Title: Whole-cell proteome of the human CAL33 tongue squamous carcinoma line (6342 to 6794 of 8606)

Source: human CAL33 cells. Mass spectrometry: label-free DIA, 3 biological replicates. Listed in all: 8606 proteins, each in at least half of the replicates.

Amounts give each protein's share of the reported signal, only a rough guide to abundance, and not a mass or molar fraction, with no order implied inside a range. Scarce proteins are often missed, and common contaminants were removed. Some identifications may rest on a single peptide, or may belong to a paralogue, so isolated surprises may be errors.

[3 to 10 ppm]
symbol	name
ABAT	4-aminobutyrate aminotransferase, mitochondrial
ABHD17B	Alpha/beta hydrolase domain-containing protein 17B
ABI3	ABI gene family member 3
ACAD10	Acyl-CoA dehydrogenase family member 10
ACADS	Short-chain specific acyl-CoA dehydrogenase, mitochondrial
ACD	Adrenocortical dysplasia protein homolog
ACOX3	Peroxisomal acyl-coenzyme A oxidase 3
ACTN4	Alpha-actinin-4
ACTR3B	Actin-related protein 3B
ADAP1	Arf-GAP with dual PH domain-containing protein 1
ADAT1	tRNA-specific adenosine deaminase 1
ADCY3	Adenylate cyclase type 3
AFG1L	AFG1-like ATPase
AGAP3	Arf-GAP with GTPase, ANK repeat and PH domain-containing protein 3
ALG12	Dol-P-Man:Man(7)GlcNAc(2)-PP-Dol alpha-1,6-mannosyltransferase
ALKBH3	Alpha-ketoglutarate-dependent dioxygenase alkB homolog 3
ALKBH4	Alpha-ketoglutarate-dependent dioxygenase alkB homolog 4
ANKRD46	Ankyrin repeat domain-containing protein 46
ANO1	Anoctamin-1
ANO10	Anoctamin-10
AP4M1	AP-4 complex subunit mu-1
APBB1	Amyloid beta precursor protein binding family B member 1
APOBEC3F	DNA dC->dU-editing enzyme APOBEC-3F
ARAF	Serine/threonine-protein kinase A-Raf
ARAP1	Arf-GAP with Rho-GAP domain, ANK repeat and PH domain-containing protein 1
ARHGEF10	Rho guanine nucleotide exchange factor 10
ARID5B	AT-rich interactive domain-containing protein 5B
ARIH2	E3 ubiquitin-protein ligase ARIH2
ARL14EP	ARL14 effector protein
ARL6	ADP-ribosylation factor-like protein 6
ARNT	Aryl hydrocarbon receptor nuclear translocator
ATF7IP	Activating transcription factor 7-interacting protein 1
ATG2B	Autophagy-related protein 2 homolog B
ATN1	Atrophin-1
ATP2A3	Sarcoplasmic/endoplasmic reticulum calcium ATPase 3
ATP6V0A2	V-type proton ATPase 116 kDa subunit a 2
ATXN1L	Ataxin-1-like
AUTS2	Autism susceptibility gene 2 protein
B3GAT3	Galactosylgalactosylxylosylprotein 3-beta-glucuronosyltransferase 3
B3GLCT	Beta-1,3-glucosyltransferase
B4GAT1	Beta-1,4-glucuronyltransferase 1
BECN1	Beclin-1
BEND3	BEN domain-containing protein 3
BICRA	BRD4-interacting chromatin-remodeling complex-associated protein
BIN2	Bridging integrator 2
BLM	RecQ-like DNA helicase BLM
BLOC1S5	Biogenesis of lysosome-related organelles complex 1 subunit 5
BLZF1	Golgin-45
BMP2K	BMP-2-inducible protein kinase
BORCS7	BLOC-1-related complex subunit 7
BRCA1	Breast cancer type 1 susceptibility protein
BRF1	Transcription factor IIIB 90 kDa subunit
BRI3	Membrane protein BRI3
BRMS1	Breast cancer metastasis-suppressor 1
BRPF1	Peregrin
C18orf32	UPF0729 protein C18orf32
C2orf69	Mitochondrial protein C2orf69
CAMK1	Calcium/calmodulin-dependent protein kinase type 1
CAMKK1	Calcium/calmodulin-dependent protein kinase kinase 1
CASC3	Protein CASC3
CBX6	Chromobox protein homolog 6
CCDC51	Mitochondrial potassium channel
CCDC85B	Coiled-coil domain-containing protein 85B
CCDC90B	Coiled-coil domain-containing protein 90B, mitochondrial
CCDC9B	Coiled-coil domain-containing protein 9B
CD320	CD320 antigen
CDC42EP3	Cdc42 effector protein 3
CDC6	Cell division control protein 6 homolog
CDIN1	CDAN1-interacting nuclease 1
CDK16	Cyclin-dependent kinase 16
CDR2L	Cerebellar degeneration-related protein 2-like
CDS1	Phosphatidate cytidylyltransferase 1
CEMIP2	Cell surface hyaluronidase CEMIP2
CENPE	Centromere-associated protein E
CENPX	Centromere protein X
CEP63	Centrosomal protein of 63 kDa
CGN	Cingulin
CHCHD4	Mitochondrial intermembrane space import and assembly protein 40
CHD9	Chromodomain-helicase-DNA-binding protein 9
CHKA	Choline kinase alpha
CHPF2	Chondroitin sulfate glucuronyltransferase
CIB1	Calcium and integrin-binding protein 1
CIR1	Corepressor interacting with RBPJ 1
CLEC2B	C-type lectin domain family 2 member B
CNRIP1	CB1 cannabinoid receptor-interacting protein 1
COA1	Cytochrome c oxidase assembly factor 1 homolog
COPS9	COP9 signalosome complex subunit 9
COX11	Cytochrome c oxidase assembly protein COX11, mitochondrial
CRADD	Death domain-containing protein CRADD
CYB5R4	Cytochrome b5 reductase 4
DCUN1D4	DCN1-like protein 4
DDHD2	Triacylglycerol hydrolase DDHD2
DDX59	Probable ATP-dependent RNA helicase DDX59
DEDD	Death effector domain-containing protein
DESI2	Deubiquitinase DESI2
DGCR2	Integral membrane protein DGCR2/IDD
DGKH	Diacylglycerol kinase eta
DIP2A	Disco-interacting protein 2 homolog A
DIS3L	DIS3-like exonuclease 1
DMD	Dystrophin
DNAH14	Dynein axonemal heavy chain 14
DNASE1	Deoxyribonuclease-1
DPAGT1	UDP-N-acetylglucosamine--dolichyl-phosphate N-acetylglucosaminephosphotransferase
DPYSL2	Dihydropyrimidinase-related protein 2
DTWD1	tRNA-uridine aminocarboxypropyltransferase 1
DUOX1	Dual oxidase 1
DYNLT3	Dynein light chain Tctex-type 3
EBAG9	Receptor-binding cancer antigen expressed on SiSo cells
EEPD1	Endonuclease/exonuclease/phosphatase family domain-containing protein 1
EFCAB14	EF-hand calcium-binding domain-containing protein 14
ELL2	RNA polymerase II elongation factor ELL2
EME1	Structure-specific endonuclease subunit EME1
EMSY	BRCA2-interacting transcriptional repressor EMSY
EPS8L1	Epidermal growth factor receptor kinase substrate 8-like protein 1
ESCO2	N-acetyltransferase ESCO2
ETNK1	Ethanolamine kinase 1
ETV6	Transcription factor ETV6
FAM50B	Protein FAM50B
FAM76A	Protein FAM76A
FANCA	Fanconi anemia group A protein
FBN2	Fibrillin-2
FBXL12	F-box/LRR-repeat protein 12
FBXL15	F-box/LRR-repeat protein 15
FBXL19	F-box/LRR-repeat protein 19
FBXO42	F-box only protein 42
FBXW2	F-box/WD repeat-containing protein 2
FCHO1	F-BAR domain only protein 1
FEM1B	Protein fem-1 homolog B
FGFR1OP2	FGFR1 oncogene partner 2
FHL1	Four and a half LIM domains protein 1
FLNC	Filamin-C
FLVCR1	Choline/ethanolamine transporter FLVCR1
FMNL1	Formin-like protein 1
FMNL2	Formin-like protein 2
FOXP4	Forkhead box protein P4
FZR1	Fizzy-related protein homolog
GABPB1	GA-binding protein subunit beta-1
GALNT12	Polypeptide N-acetylgalactosaminyltransferase 12
GATA3	Trans-acting T-cell-specific transcription factor GATA-3
GATAD1	GATA zinc finger domain-containing protein 1
GCAT	2-amino-3-ketobutyrate coenzyme A ligase, mitochondrial
GDAP1	Ganglioside-induced differentiation-associated protein 1
GEMIN7	Gem-associated protein 7
GET1	Guided entry of tail-anchored proteins factor 1
GID4	Glucose-induced degradation protein 4 homolog
GJB5	Gap junction beta-5 protein
GLIPR1	Glioma pathogenesis-related protein 1
GLIPR2	Golgi-associated plant pathogenesis-related protein 1
GNPTG	N-acetylglucosamine-1-phosphotransferase subunit gamma
GPAM	Glycerol-3-phosphate acyltransferase 1, mitochondrial
GPAT3	Glycerol-3-phosphate acyltransferase 3
GPBP1	Vasculin
GPRASP2	G-protein coupled receptor-associated sorting protein 2
GPRC5C	G-protein coupled receptor family C group 5 member C
GRAMD2B	GRAM domain-containing protein 2B
GRB7	Growth factor receptor-bound protein 7
GRK6	G protein-coupled receptor kinase 6
GUF1	Translation factor GUF1, mitochondrial
GZF1	GDNF-inducible zinc finger protein 1
HABP2	Factor VII-activating protease
HABP4	Intracellular hyaluronan-binding protein 4
HAUS2	HAUS augmin-like complex subunit 2
HELB	DNA helicase B
HPS5	BLOC-2 complex member HPS5
HSPB6	Heat shock protein beta-6
HTRA1	Serine protease HTRA1
IFT20	Intraflagellar transport protein 20 homolog
IFT81	Intraflagellar transport protein 81 homolog
IGF1R	Insulin-like growth factor 1 receptor
IGF2BP1	Insulin-like growth factor 2 mRNA-binding protein 1
IGFBP7	Insulin-like growth factor-binding protein 7
IL17RA	Interleukin-17 receptor A
ING1	Inhibitor of growth protein 1
INPP4A	Inositol polyphosphate-4-phosphatase type I A
INPP5K	Inositol polyphosphate 5-phosphatase K
INTS15	Integrator complex subunit 15
IP6K1	Inositol hexakisphosphate kinase 1
IQCB1	IQ calmodulin-binding motif-containing protein 1
IRS1	Insulin receptor substrate 1
ITFG1	T-cell immunomodulatory protein
ITGB8	Integrin beta-8
ITM2C	Integral membrane protein 2C
ITSN2	Intersectin-2
JAK1	Tyrosine-protein kinase JAK1
KANSL2	KAT8 regulatory NSL complex subunit 2
KBTBD2	Kelch repeat and BTB domain-containing protein 2
KBTBD7	Kelch repeat and BTB domain-containing protein 7
KCTD10	BTB/POZ domain-containing adapter for CUL3-mediated RhoA degradation protein 3
KDM4B	Lysine-specific demethylase 4B
KIAA0586	Protein TALPID3
KIAA1191	Putative monooxygenase p33MONOX
KIF18B	Kinesin-like protein KIF18B
KLHDC2	Kelch domain-containing protein 2
KLHL22	Kelch-like protein 22
KNL1	Outer kinetochore KNL1 complex subunit KNL1
LAMA3	Laminin subunit alpha-3
LDB1	LIM domain-binding protein 1
LDLRAD4	Low-density lipoprotein receptor class A domain-containing protein 4
LEF1	Lymphoid enhancer-binding factor 1
LETM2	LETM1 domain-containing protein LETM2, mitochondrial
LETMD1	LETM1 domain-containing protein 1
LIG4	DNA ligase 4
LIMD1	LIM domain-containing protein 1
LIN54	Protein lin-54 homolog
LMBRD1	Lysosomal cobalamin transport escort protein LMBD1
LRP1	Prolow-density lipoprotein receptor-related protein 1
LRRC20	Leucine-rich repeat-containing protein 20
LRRC58	Leucine-rich repeat-containing protein 58
LUM	Lumican
LY6E	Lymphocyte antigen 6E
LY6K	Lymphocyte antigen 6K
MANBAL	Protein MANBAL
MAP2K6	Dual specificity mitogen-activated protein kinase kinase 6
MAPT	Microtubule-associated protein tau
MBLAC1	Metallo-beta-lactamase domain-containing protein 1
MCUB	Calcium uniporter regulatory subunit MCUb, mitochondrial
MED7	Mediator of RNA polymerase II transcription subunit 7
MEIS1	Homeobox protein Meis1
MELK	Maternal embryonic leucine zipper kinase
METAP1D	Methionine aminopeptidase 1D, mitochondrial
METTL18	Histidine protein methyltransferase 1 homolog
Mgu	Uroporphyrinogen-III synthase
MIB2	E3 ubiquitin-protein ligase MIB2
MICA	MHC class I polypeptide-related sequence A
MICU1	Calcium uptake protein 1, mitochondrial
MIGA1	Mitoguardin 1
MLLT11	Protein AF1q
MMAA	Methylmalonic aciduria type A protein, mitochondrial
MMACHC	Cyanocobalamin reductase / alkylcobalamin dealkylase
MMADHC	Cobalamin trafficking protein CblD
MMS22L	Protein MMS22-like
MOSPD1	Motile sperm domain-containing protein 1
MPDZ	Multiple PDZ domain protein
MPP2	MAGUK p55 subfamily member 2
MRFAP1L2	MORF4 family associated protein 1 like 2
MTBP	Mdm2-binding protein
MTG2	Mitochondrial ribosome-associated GTPase 2
MTHFR	Methylenetetrahydrofolate reductase (NADPH)
MTIF3	Translation initiation factor IF-3, mitochondrial
MTMR10	Myotubularin-related protein 10
MTMR14	Phosphatidylinositol-3,5-bisphosphate 3-phosphatase MTMR14
MTO1	5-taurinomethyluridine-[tRNA] synthase subunit MTO1, mitochondrial
MTUS1	Microtubule-associated tumor suppressor 1
MX1	Interferon-induced GTP-binding protein Mx1
MYO7B	Unconventional myosin-VIIb
NAA40	N-alpha-acetyltransferase 40
NAGPA	N-acetylglucosamine-1-phosphodiester alpha-N-acetylglucosaminidase
NAT1	Arylamine N-acetyltransferase 1
NBEAL2	Neurobeachin-like protein 2
NCALD	Neurocalcin-delta
NCOA2	Nuclear receptor coactivator 2
NEFM	Neurofilament medium polypeptide
NEMP1	Nuclear envelope integral membrane protein 1
NES	Nestin
NEXN	Nexilin
NFYA	Nuclear transcription factor Y subunit alpha
NHSL2	NHS-like protein 2
NKIRAS2	NF-kappa-B inhibitor-interacting Ras-like protein 2
NPEPL1	Probable aminopeptidase NPEPL1
NPHP3	Nephrocystin-3
NR2C2	Nuclear receptor subfamily 2 group C member 2
NUFIP1	FMR1-interacting protein NUFIP1
OGFRL1	Opioid growth factor receptor-like protein 1
OLFML2A	Olfactomedin-like protein 2A
OR5BS1	Olfactory receptor 5BS1
ORC6	Origin recognition complex subunit 6
OSTM1	Osteopetrosis-associated transmembrane protein 1
OTUD5	OTU domain-containing protein 5
OXSM	3-oxoacyl-[acyl-carrier-protein] synthase, mitochondrial
PAAT	ATPase PAAT
PAM	Peptidyl-glycine alpha-amidating monooxygenase
PAN3	PAN2-PAN3 deadenylation complex subunit PAN3
PAPOLG	Poly(A) polymerase gamma
PARP16	Protein mono-ADP-ribosyltransferase PARP16
PCDHGC3	Protocadherin gamma-C3
PCGF6	Polycomb group RING finger protein 6
PCMTD1	Protein-L-isoaspartate O-methyltransferase domain-containing protein 1
PDGFRB	Platelet-derived growth factor receptor beta
PDK1	[Pyruvate dehydrogenase (acetyl-transferring)] kinase isozyme 1, mitochondrial
PDK2	[Pyruvate dehydrogenase (acetyl-transferring)] kinase isozyme 2, mitochondrial
PGS1	CDP-diacylglycerol--glycerol-3-phosphate 3-phosphatidyltransferase, mitochondrial
PIAS1	E3 SUMO-protein ligase PIAS1
PIGH	Phosphatidylinositol N-acetylglucosaminyltransferase subunit H
PIGX	GPI alpha-1,4-mannosyltransferase I, stabilizing subunit
PIP5K1A	Phosphatidylinositol 4-phosphate 5-kinase type-1 alpha
PKD2	Polycystin-2
PLA2G4A	Cytosolic phospholipase A2
PLCD3	1-phosphatidylinositol 4,5-bisphosphate phosphodiesterase delta-3
PLEKHA8P1/PLEKHA8	Putative protein PLEKHA9
PLIN2	Perilipin-2
PLPP2	Phospholipid phosphatase 2
PNPLA6	Patatin-like phospholipase domain-containing protein 6
POLM	DNA-directed DNA/RNA polymerase mu
POLR3G	DNA-directed RNA polymerase III subunit RPC7
PPP1R12C	Protein phosphatase 1 regulatory subunit 12C
PPP2R3A	Serine/threonine-protein phosphatase 2A regulatory subunit B'' subunit alpha
PRAG1	Inactive tyrosine-protein kinase PRAG1
PREX2	Phosphatidylinositol 3,4,5-trisphosphate-dependent Rac exchanger 2 protein
PRKAA2	5'-AMP-activated protein kinase catalytic subunit alpha-2
PRKAB2	5'-AMP-activated protein kinase subunit beta-2
PRKACA	cAMP-dependent protein kinase catalytic subunit alpha
PRKAR2B	cAMP-dependent protein kinase type II-beta regulatory subunit
PRSS23	Serine protease 23
PRX	Periaxin
PRXL2B	Prostamide/prostaglandin F synthase
PTK2B	Protein-tyrosine kinase 2-beta
PTTG1/PTTG2	Securin
PUS3	tRNA pseudouridine(38/39) synthase
PUS7L	Pseudouridylate synthase PUS7L
PWWP2A	PWWP domain-containing protein 2A
R3HCC1L	Coiled-coil domain-containing protein R3HCC1L
R3HDM4	R3H domain-containing protein 4
RAB2B	Ras-related protein Rab-2B
RAB30	Ras-related protein Rab-30
RAB36	Ras-related protein Rab-36
RAB4B	Ras-related protein Rab-4B
RAD51C	DNA repair protein RAD51 homolog 3
RAI14	Ankycorbin
RALGPS2	Ras-specific guanine nucleotide-releasing factor RalGPS2
RANBP6	Ran-binding protein 6
RAPGEF1	Rap guanine nucleotide exchange factor 1
RARG	Retinoic acid receptor gamma
RASA2	Ras GTPase-activating protein 2
RAVER2	Ribonucleoprotein PTB-binding 2
RBKS	Ribokinase
RBP1	Retinol binding protein 1, cellular
RFWD3	E3 ubiquitin-protein ligase RFWD3
RGP1	RAB6A-GEF complex partner protein 2
RHBDD2	Rhomboid domain-containing protein 2
RHOD	Rho-related GTP-binding protein RhoD
RNASET2	Ribonuclease T2
RNF10	E3 ubiquitin-protein ligase RNF10
RNF138	E3 ubiquitin-protein ligase RNF138
RNF187	E3 ubiquitin-protein ligase RNF187
RNF6	E3 ubiquitin-protein ligase RNF6
RPAP2	Putative RNA polymerase II subunit B1 CTD phosphatase RPAP2
RPL22L1	Ribosomal protein eL22-like
RPP21	Ribonuclease P protein subunit p21
RPUSD3	Mitochondrial mRNA pseudouridine synthase RPUSD3
RPUSD4	Pseudouridylate synthase RPUSD4, mitochondrial
RSAD1	Radical S-adenosyl methionine domain-containing protein 1, mitochondrial
RUFY3	Protein RUFY3
RYBP	RING1 and YY1-binding protein
SALL1	Sal-like protein 1
SAV1	Protein salvador homolog 1
SCARB1	Scavenger receptor class B member 1
SDCBP2	Syntenin-2
SEC61A2	Protein transport protein Sec61 subunit alpha isoform 2
SELENOS	Selenoprotein S
SEMA4A	Semaphorin-4A
SENP6	Sentrin-specific protease 6
SEPTIN6	Septin-6
SERGEF	Secretion-regulating guanine nucleotide exchange factor
SETD1A	Histone-lysine N-methyltransferase SETD1A
SEZ6L2	Seizure 6-like protein 2
SGPP1	Sphingosine-1-phosphate phosphatase 1
SGSH	N-sulphoglucosamine sulphohydrolase
SH2D3A	SH2 domain-containing protein 3A
SIKE1	Suppressor of IKBKE 1
SINHCAF	SIN3-HDAC complex-associated factor
SIPA1L1	Signal-induced proliferation-associated 1-like protein 1
SIVA1	Apoptosis regulatory protein Siva
SLC10A7	Sodium/bile acid cotransporter 7
SLC12A4	Solute carrier family 12 member 4
SLC26A2	Sulfate transporter
SLC38A10	Solute carrier family 38 member 10
SLC39A10	Zinc transporter ZIP10
SLC39A11	Zinc transporter ZIP11
SLC39A6	Zinc transporter ZIP6
SMC1B	Structural maintenance of chromosomes protein 1B
SMG5	Nonsense-mediated mRNA decay factor SMG5
SMIM15	Small integral membrane protein 15
SNX29	Sorting nexin-29
SOX13	Transcription factor SOX-13
SOX7	Transcription factor SOX-7
SPARC	SPARC
SPIRE1	Protein spire homolog 1
SPPL2B	Signal peptide peptidase-like 2B
SREK1IP1	Protein SREK1IP1
SRGAP3	SLIT-ROBO Rho GTPase-activating protein 3
SS18L2	SS18-like protein 2
SSX2IP	Afadin- and alpha-actinin-binding protein
STK38L	Serine/threonine-protein kinase 38-like
STX17	Syntaxin-17
STXBP1	Syntaxin-binding protein 1
SUFU	Suppressor of fused homolog
SYCE1	Synaptonemal complex central element protein 1
TADA3	Transcriptional adapter 3
TANK	TRAF family member-associated NF-kappa-B activator
TAPT1	Transmembrane anterior posterior transformation protein 1 homolog
TBC1D1	TBC1 domain family member 1
TBC1D20	TBC1 domain family member 20
TBPL1	TATA box-binding protein-like 1
TDP1	Tyrosyl-DNA phosphodiesterase 1
TDP2	Tyrosyl-DNA phosphodiesterase 2
TDRP	Testis development-related protein
TEF	Thyrotroph embryonic factor
TERF2	Telomeric repeat-binding factor 2
TEX2	Testis-expressed protein 2
TGFB2	Transforming growth factor beta-2 proprotein
TGFBR2	TGF-beta receptor type-2
THTPA	Thiamine-triphosphatase
TM2D2	TM2 domain-containing protein 2
TMED3	Transmembrane emp24 domain-containing protein 3
TMT1A	Thiol S-methyltransferase TMT1A
TNFRSF8	Tumor necrosis factor receptor superfamily member 8
TRAF3IP2	E3 ubiquitin ligase TRAF3IP2
TRAPPC2L	Trafficking protein particle complex subunit 2-like protein
TRIAP1	TP53-regulated inhibitor of apoptosis 1
TRMT61B	tRNA (adenine(58)-N(1))-methyltransferase, mitochondrial
TRMU	Mitochondrial tRNA-specific 2-thiouridylase 1
TSC22D3	TSC22 domain family protein 3
TTC5	Tetratricopeptide repeat protein 5
TUBGCP6	Gamma-tubulin complex component 6
TXNL4A	Thioredoxin-like protein 4A
TYW1	S-adenosyl-L-methionine-dependent tRNA 4-demethylwyosine synthase TYW1
UBE2J2	Ubiquitin-conjugating enzyme E2 J2
UBOX5	RING finger protein 37
UBXN8	UBX domain-containing protein 8
UIMC1	BRCA1-A complex subunit RAP80
USP42	Ubiquitin carboxyl-terminal hydrolase 42
VAMP2	Vesicle-associated membrane protein 2
VAMP4	Vesicle-associated membrane protein 4
VDR	Vitamin D3 receptor
VGF	Neurosecretory protein VGF
VWA1	von Willebrand factor A domain-containing protein 1
WASH6P	WAS protein family homolog 6
WDR24	GATOR2 complex protein WDR24
WDR37	WD repeat-containing protein 37
WDR54	WD repeat-containing protein 54
WDR6	tRNA (34-2'-O)-methyltransferase regulator WDR6
XPR1	Solute carrier family 53 member 1
XRCC3	DNA repair protein XRCC3
XXYLT1	Xyloside xylosyltransferase 1
YBEY	Endoribonuclease YbeY
YY1AP1	YY1-associated protein 1
ZBTB33	Transcriptional regulator Kaiso
ZBTB38	Zinc finger and BTB domain-containing protein 38
ZC3H8	Zinc finger CCCH domain-containing protein 8
ZCCHC17	Zinc finger CCHC domain-containing protein 17
ZDHHC18	Palmitoyltransferase ZDHHC18
ZDHHC20	Palmitoyltransferase ZDHHC20
ZFP64	Zinc finger protein 64
ZNF106	Zinc finger protein 106
ZNF277	Zinc finger protein 277
ZNF281	Zinc finger protein 281
ZNF507	Zinc finger protein 507
ZNF511	Zinc finger protein 511
ZNF668	Zinc finger protein 668
ZNF747	Zinc finger protein 747
ZNRF1	E3 ubiquitin-protein ligase ZNRF1
ZYG11B	Protein zyg-11 homolog B
ZZEF1	Zinc finger ZZ-type and EF-hand domain-containing protein 1